Gtpbp4 (GTP-binding protein 4), Mus musculus (entries 1 to 167 of 334)

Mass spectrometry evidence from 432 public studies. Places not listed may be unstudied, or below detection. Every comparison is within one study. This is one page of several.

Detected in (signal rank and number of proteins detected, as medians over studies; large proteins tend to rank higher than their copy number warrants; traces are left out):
• B16-F10 cells: #310 of 7400 (1 study)
• activated CD4+ T cells: #270 of 4600 (2 studies, 250 to 290)
• CGR8 cells: #320 of 6000 (1 study)
• MH22a cells: #400 of 6300 (1 study)
• NSC-34 cells: #410 of 6300 (1 study)
• N9 microglia: #420 of 6300 (1 study)
• E0771 cells: #470 of 6000 (1 study)
• gastruloids: #440 of 5000 (1 study)
• activated B cells: #560 of 7800 (2 studies, 440 to 690)
• spermatogonia: #510 of 5900 (2 studies, 390 to 630)
• lymph node T cells: #560 of 7000 (1 study)
• ML-1 cells: #560 of 7000 (1 study)
• embryo head: #590 of 7400 (1 study)
• LLC cells: #520 of 5500 (1 study)
• embryo: #550 of 5700 (1 study)
• Th2 cells: #630 of 7200 (2 studies, 310 to 950)
• head: #580 of 5800 (1 study)
• embryonic stem cells: #560 of 4900 (26 studies, middle half 470 to 800)
• blood progenitor cells: #730 of 8300 (1 study)
• spleen B cells: #630 of 5900 (2 studies, 570 to 690)
• Ba/F3 cells: #620 of 4900 (3 studies, 600 to 730)
• B16 cells: #660 of 5600 (1 study)
• spermatocytes: #740 of 7000 (1 study)
• immortalized macrophages: #620 of 4900 (1 study)
• BMA3.1A7 cells: #660 of 5500 (1 study)
• T-cell blasts: #570 of 4100 (1 study)
• LM3 cells: #710 of 5800 (1 study)
• anterior presomitic mesoderm: #810 of 7500 (1 study)
• MEF cells: #670 of 5100 (1 study)
• J774A.1 cells: #540 of 3200 (2 studies, 240 to 830)
• muscle satellite cells: #490 of 2700 (1 study)
• fibroblasts: #770 of 6400 (2 studies, 690 to 840)
• cytotoxic T cells: #780 of 6600 (5 studies, 740 to 1100)
• pluripotent stem cells: #830 of 7000 (1 study)
• posterior presomitic mesoderm: #860 of 7400 (1 study)
• somites: #880 of 7500 (1 study)
• B cells: #800 of 6000 (3 studies, 650 to 870)
• IMG microglial cells: #910 of 7700 (2 studies, 750 to 1100)
• CD8+ T cells: #840 of 6500 (15 studies, middle half 730 to 1100)
• Neuro-2a cells: #760 of 5200 (4 studies, 490 to 830)
• J774A.1 cells (Mus musculus with Mycobacterium smegmatis): #210 of 390 (1 study)
• tendon: #530 of 2300 (1 study)
• retinal progenitor cells: #770 of 4700 (1 study)
• preCFU-E bone marrow progenitors: #740 of 4400 (1 study)
• T cells: #820 of 5100 (4 studies, 370 to 1100)
• CD4+ T cells: #930 of 6100 (9 studies, middle half 630 to 1300)
• naive CD8+ T cells: #820 of 4700 (2 studies, 540 to 1100)
• MutuDC cells: #1000 of 6400 (1 study)
• γδT17 cells: #980 of 6100 (1 study)
• pre-B cells: #700 of 3100 (1 study)
• blastocyst: #830 of 4300 (4 studies, 600 to 2900)
• colon epithelium (Mus musculus with Citrobacter rodentium): #1000 of 6300 (1 study)
• neuroblastoma tumor: #1200 of 8200 (2 studies, 1000 to 1400)
• NIH-3T3 cells: #920 of 4900 (7 studies, 640 to 1400)
• colon epithelial cells: #1100 of 6800 (3 studies, 1000 to 2200)
• BV-2 cells: #1000 of 6000 (5 studies, 500 to 1900)
• preMegE bone marrow progenitors: #900 of 4200 (1 study)
• RAW264.7 cells: #980 of 4900 (5 studies, 740 to 1300)
• KP-1 cells: #850 of 3600 (1 study)
• naive CD4+ T cells: #920 of 3800 (3 studies, 630 to 2200)
• kidney medullary cells: #980 of 4200 (1 study)
• lung tumor-derived cells: #640 of 1800 (1 study)
• dendritic cells: #360 of 560 (1 study)
• lineage-negative bone marrow cells: #980 of 4000 (1 study)
• Y1 cells: #910 of 3400 (1 study)
• AML cells: #1200 of 5600 (1 study)
• Th17 cells: #1100 of 4600 (2 studies, 930 to 1200)
• Pfa1 cells: #1000 of 4100 (1 study)
• embryonic fibroblasts: #1200 of 5300 (24 studies, middle half 860 to 1600)
• bone marrow pro/pre-B cells: #1000 of 4200 (1 study)
• hepatoma cells: #1500 of 8600 (1 study)
• Hoxb8 progenitor cells: #1200 of 4800 (1 study)
• induced regulatory T cells: #1100 of 3800 (1 study)
• CLU177 cells: #1100 of 4100 (1 study)
• pancreatic cancer organoids: #1300 of 5100 (1 study)
• leukemia stem cells: #1400 of 6100 (2 studies, 750 to 2000)
• femur: #1400 of 6200 (1 study)
• RAW264.7 cells (Mus musculus with Streptococcus suis): #960 of 2800 (1 study)
• primary myoblasts: #1300 of 5000 (2 studies, 550 to 2000)
• lung adenocarcinoma cells: #1300 of 5500 (1 study)
• Pfa1 embryonic fibroblasts: #800 of 1900 (1 study)
• forearm bone: #1500 of 6400 (1 study)
• hematopoietic progenitor cells: #1500 of 6600 (1 study)
• pelvis: #1500 of 6100 (1 study)
• intestinal organoids: #1400 of 5300 (2 studies, 1000 to 1700)
• muscle stem cells: #1500 of 5900 (2 studies, 1100 to 1800)
• mIMCD-3 cells: #1400 of 5100 (2 studies, 1300 to 1400)
• kidney glomerulus: #1800 of 8800 (1 study)
• C2C12 myotubes: #1400 of 5400 (2 studies, 1200 to 1700)
• small cell lung cancer cells: #1500 of 5700 (1 study)
• marginal zone B cells: #1400 of 4900 (1 study)
• splenic marginal zone B cells: #1400 of 4900 (1 study)
• cancer-associated fibroblasts: #1500 of 5500 (1 study)
• cortical astrocytes: #1600 of 6500 (1 study)
• tenocytes: #1600 of 6200 (1 study)
• natural killer cells: #1400 of 4600 (2 studies, 960 to 1700)
• round spermatids: #1700 of 7000 (1 study)
• KPK cells: #1300 of 3700 (1 study)
• colon (Mus musculus with Citrobacter rodentium): #1500 of 4700 (1 study)
• CT26 cells: #970 of 2100 (1 study)
• small intestine epithelium: #1400 of 4200 (2 studies, 1100 to 1700)
• calvaria: #1500 of 4600 (1 study)
• spinal cord neural stem cells: #1600 of 5400 (1 study)
• bone marrow inflammatory monocytes: #1800 of 6700 (1 study)
• Hoxb8-FL cells: #1200 of 2600 (1 study)
• glomeruli: #2300 of 9700 (1 study)
• spinal cord macrophages: #2100 of 8400 (1 study)
• thymus: #2100 of 7900 (2 studies, 1600 to 2500)
• cardiac outflow tract: #1900 of 6200 (1 study)
• forebrain: #2100 of 7600 (1 study)
• immortalized bone marrow-derived macrophages: #1600 of 4800 (4 studies, 1100 to 2400)
• gastric epithelial cells: #1600 of 4400 (1 study)
• preosteoclasts: #1800 of 5600 (1 study)
• EpH4 cells: #1000 of 1800 (1 study)
• neocortex: #1800 of 5100 (1 study)
• spleen: #2100 of 7000 (10 studies, middle half 1800 to 2200)
• osteoclasts: #1500 of 3400 (1 study)
• peritoneal exudate cells: #1700 of 4700 (1 study)
• mast cells: #2000 of 6600 (1 study)
• hepatocytes: #2100 of 7100 (2 studies, 1500 to 2800)
• AML12 cells: #1600 of 4100 (3 studies, 1000 to 1700)
• neural stem cells: #1600 of 4000 (3 studies, 600 to 2000)
• spinal cord stem cell cultures: #1800 of 4900 (1 study)
• bEnd.3 cells: #2000 of 5300 (2 studies, 1300 to 2600)
• paw skin: #2300 of 6900 (2 studies, 2200 to 2300)
• macrophages: #2000 of 5500 (2 studies, 1800 to 2200)
• bone marrow-derived macrophages: #2200 of 6200 (8 studies, middle half 1600 to 2300)
• neural retina: #2200 of 6200 (2 studies, 1600 to 2800)
• intestinal epithelial cells: #2400 of 7300 (1 study)
• intestinal crypts: #1700 of 3800 (2 studies, 950 to 2500)
• colon: #2500 of 7500 (5 studies, 2000 to 3000)
• glomerular endothelial cells: #1800 of 4000 (1 study)
• bone marrow monocytes: #1800 of 4100 (1 study)
• splenic red pulp macrophages: #2300 of 6400 (1 study)
• bone marrow: #2600 of 7600 (2 studies)
• Paneth cells (Mus musculus with Salmonella enterica): #2000 of 4600 (1 study)
• peritoneal macrophages: #2500 of 6800 (1 study)
• mesangial cells: #1800 of 3500 (1 study)
• lung: #2400 of 6300 (13 studies, middle half 2100 to 3300)
• Paneth cells: #2100 of 4600 (1 study)
• tail tendon: #1500 of 2300 (1 study)
• mammary tumor cells: #1600 of 2800 (2 studies, 1400 to 1800)
• mini-oocytes: #2400 of 6000 (1 study)
• subcutaneous adipose tissue: #2900 of 8700 (1 study)
• bone marrow-derived dendritic cells: #1800 of 3200 (1 study)
• visceral adipose tissue: #2900 of 8700 (1 study)
• ileum: #2400 of 6100 (1 study)
• cultured microglia: #2600 of 7000 (1 study)
• activated splenocytes: #2200 of 5000 (1 study)
• kidney: #2600 of 6700 (11 studies, middle half 2100 to 3700)
• Hoxb8-derived macrophages: #2300 of 5100 (2 studies, 2100 to 2400)
• Hepa 1-6 cells: #2500 of 6100 (2 studies, 1900 to 3100)
• GT1-7 cells: #2100 of 4200 (1 study)
• small intestine: #2500 of 6000 (2 studies, 2000 to 3000)
• inhibitory forebrain neurons: #2000 of 3800 (1 study)
• brain endothelial cells: #2300 of 5200 (2 studies, 1500 to 3200)
• lung tumor: #2300 of 5000 (2 studies, 1200 to 3400)
• activated T cells: #1600 of 2300 (1 study)
• granulosa cells: #1900 of 3200 (1 study)
• C2C12 cells: #2600 of 6100 (2 studies)
• MIN6 cells: #3100 of 8300 (1 study)
• pancreatic epithelial cells: #2500 of 5400 (1 study)
• glomerulus: #2400 of 5100 (4 studies, 1700 to 4400)
• pancreas: #3000 of 7400 (2 studies, 2800 to 3100)
• cortical neurons: #2700 of 6000 (5 studies, 1600 to 3900)
• pericytes: #2500 of 5000 (1 study)
• forebrain excitatory neurons: #2400 of 4700 (1 study)